Title: Hao2 (2-Hydroxyacid oxidase 2) in Mus musculus

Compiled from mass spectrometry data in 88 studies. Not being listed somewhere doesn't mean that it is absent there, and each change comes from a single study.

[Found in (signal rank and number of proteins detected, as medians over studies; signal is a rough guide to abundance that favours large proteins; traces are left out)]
- large intestine	no. 200 of 7300 (1 study)
- kidney	no. 300 of 4800 (28 studies, middle half 140 to 430)
- intestinal epithelial cells	no. 380 of 7300 (1 study)
- distal colon	no. 340 of 6000 (1 study)
- colon epithelium (Mus musculus with Citrobacter rodentium)	no. 360 of 6300 (1 study)
- cecum	no. 330 of 4200 (1 study)
- colon epithelial cells	no. 470 of 5800 (4 studies, 190 to 780)
- proximal colon	no. 540 of 5900 (1 study)
- abscess interface (Mus musculus with Staphylococcus aureus)	no. 400 of 2200 (1 study)
- urine	no. 320 of 1300 (2 studies, 270 to 380)
- kidney tubules	no. 780 of 6100 (2 studies, 720 to 830)
- blood plasma (Mus musculus with Candida albicans)	no. 210 of 450 (1 study)
- feces (microbial community with Mus musculus)	no. 280 of 750 (1 study)
- kidney cortex	no. 450 of 1700 (2 studies, 280 to 620)
- kidney (Mus musculus with Mouse kidney parvovirus)	no. 520 of 2100 (1 study)
- colon absorptive progenitor cells	no. 560 of 1600 (1 study)
- colon enterocytes	no. 590 of 1500 (1 study)
- colon	no. 920 of 3400 (11 studies, middle half 620 to 980)
- colon crypt stem cells	no. 860 of 1600 (1 study)
- glomerulus	no. 1500 of 4200 (5 studies, 620 to 1900)
- peripheral nerve	no. 1300 of 2900 (1 study)
- kidney abscess (Mus musculus with Staphylococcus aureus)	no. 1100 of 2100 (1 study)
- colonic mucus	no. 980 of 1500 (1 study)
- neural stem cells	no. 1400 of 3100 (1 study)
- fetal liver HSPCs	no. 1600 of 3800 (1 study)
- kidney glomerulus	no. 2900 of 8800 (1 study)
- intestine	no. 3300 of 7800 (2 studies, 2400 to 4300)
- colon (Mus musculus with Citrobacter rodentium)	no. 2600 of 4700 (1 study)
- dentate gyrus granule cell layer	no. 2400 of 3700 (1 study)
- hippocampal CA pyramidal cell layer	no. 2500 of 3800 (1 study)
- intestinal crypts	no. 2600 of 4100 (1 study)
- glomeruli	no. 4200 of 9700 (1 study)
- NIH-3T3 cells	no. 3200 of 5700 (1 study)
- ovary	no. 3800 of 5900 (1 study)
- testis	no. 5200 of 9500 (2 studies, 4900 to 5600)
- ileum	no. 4200 of 6100 (1 study)

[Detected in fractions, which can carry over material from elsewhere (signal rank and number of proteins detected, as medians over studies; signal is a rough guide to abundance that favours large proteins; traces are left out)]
- kidney tubular epithelial cells, mitochondria	no. 160 of 1400 (1 study)
- kidney, nuclear extract	no. 510 of 7200 (1 study)
- kidney, extracted fraction	no. 290 of 2300 (1 study)
- kidney, mitochondria	no. 310 of 1600 (1 study)

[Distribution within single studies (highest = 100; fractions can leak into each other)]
- kidney mitochondria 100, liver mitochondria 4, brown adipose tissue mitochondria 1, heart mitochondria 1
- kidney 100, brain 16, liver 13
- kidney 100, liver 14, brain 12
- kidney 100, large intestine 25, small intestine 1

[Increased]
- AEP knockout vs wild type, in kidney lysosomal fractions of mice: 2.7× (n=3)
- 4 weeks vs 1 week of age, in kidney of C57BL/6J mice: 6.1× (n=10)
- DEN-induced tumor vs saline-treated liver, in mitochondria isolated from liver of adult C3H/HeJ mice: 6.1× (n=8)
- DEN-induced tumor vs nontumor tissue of DEN-treated mice, in mitochondria isolated from liver of adult C3H/HeJ mice: 7.6× (n=9)
- liver-specific Lonp1 knockout vs wild type, in liver of mice: quantified only in Lonp1 knockout (n=3)
- high-fat diet vs normal chow diet, in liver of mice: 6.3× (n=8)
- Mov10l1 conditional knockout vs littermate control, in testes of adult mice: 2.7× (n=5)

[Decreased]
- DSS colitis vs untreated, in FFPE colon tissue of mice: 3.1× (n=3)
- Citrobacter rodentium infection (14 days) vs uninfected, in epithelial Dhps-deleted mice, in isolated colonic epithelial cells of mice: 5.3× (n=3)
- epithelial Dhps deletion vs floxed control, both infected with Citrobacter rodentium, in isolated colonic epithelial cells of mice: 3.7× (n=3)
- wild-type C. rodentium-attached cells (6 dpi) vs uninfected, in EpCAM+ colonic epithelial cells sorted from distal colon of C57BL/6 mice: 1.6× (n=3)
- CRM12 C. rodentium-attached cells (6 dpi) vs uninfected, in EpCAM+ colonic epithelial cells sorted from distal colon of C57BL/6 mice: 1.3× (n=3)
- medium from Atg7 knockout adipocytes vs medium from wild type adipocytes, both on high-fat diet, in medium conditioned for 24 h by gonadal white adipose tissue adipocytes from high-fat-diet-fed mice: 4.7× (n=4)
- wild-type Citrobacter rodentium infection vs uninfected, in intestinal epithelial cells isolated from the colon of mice: 1.9× (n=2)
- unilateral ureteral obstruction vs sham operation, in kidney of adult mice: 4.7× (n=5)
- ischemia-reperfusion injury vs sham, both on methionine-deprived diet, in kidney of male mice: 1.6× (n=3)
- liver-specific Uox knockout vs control, in kidney of mice with hepatocyte-specific Uox deletion and control mice: 2.8× (n=6)
- 4 weeks vs 1 week of age, in liver of C57BL/6J mice: 2.7× (n=10)
- hepatocyte Tsc1 knockout vs wild type, in livers of adult female mice after 24 h fasting: 2.4× (n=4)
- hepatocyte Tsc1 knockout with RagA GTP vs wild type, in livers of adult female mice after 24 h fasting: 3.1× (n=4)
- Suox knockout vs wild type, in liver of mice: 2.5× (n=5)

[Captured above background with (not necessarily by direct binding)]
- photocatalyst CAT-S labeling vs no-catalyst control, in streptavidin pull-downs of mitochondrial proximity-labeled proteins from dissociated kidney cells of healthy C57BL/6 mice: 2.1× (n=3)

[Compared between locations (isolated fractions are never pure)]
- distal vs proximal colon epithelium, in Mus musculus: 1.5× higher (n=4)
- kidney vs liver, in Mus musculus mitochondria: 30× higher (n=5)
- kidney vs brain, in Mus musculus: 6.2× higher (n=2)
- kidney vs brain, in Mus musculus: 8.3× higher (n=2)
- kidney vs liver, ZT4, in Mus musculus nuclear extract: 11× higher (n=3)
- kidney vs liver, ZT7, in Mus musculus nuclear extract: 18× higher (n=3)
- kidney vs liver, ZT10, in Mus musculus nuclear extract: 170× higher (n=3)
- abscess vs cortex, 10 days post infection, in Mus musculus: quantified only in Cortex 10 dpi (n=2)